FAU ubiquitin like and ribosomal protein S30 fusion (FAU) in Equus caballus

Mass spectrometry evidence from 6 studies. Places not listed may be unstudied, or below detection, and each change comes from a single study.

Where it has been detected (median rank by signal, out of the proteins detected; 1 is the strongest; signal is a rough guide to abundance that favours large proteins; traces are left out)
- articular cartilage	rank 100 of 3000 (1 study)
- endometrium	rank 160 of 2000 (1 study)
- superficial digital flexor tendon	rank 1100 of 4600 (1 study)
- common digital extensor tendon	rank 1200 of 3800 (1 study)
- deep digital flexor tendon	rank 1500 of 3900 (1 study)
- myofibroblasts	rank 1500 of 3200 (1 study)
- left atrium	rank 1700 of 3500 (2 studies, 850 to 2500)
- left ventricle	rank 2300 of 4500 (1 study)
- right ventricle	rank 2500 of 4600 (1 study)
- right atrium	rank 2700 of 4800 (1 study)